K7LI85, Amine oxidase, Glycine max

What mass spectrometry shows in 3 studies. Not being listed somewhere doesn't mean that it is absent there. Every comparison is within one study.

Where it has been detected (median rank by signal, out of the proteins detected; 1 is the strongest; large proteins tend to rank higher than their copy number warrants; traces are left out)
* seed [#1200 of 3500 (1 study)]
* leaf [#2600 of 7200 (1 study)]

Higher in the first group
* low phosphate vs high phosphate — first trifoliate leaves of soybean (Williams 82) seedlings grown hydroponically — 1.7× (n=3)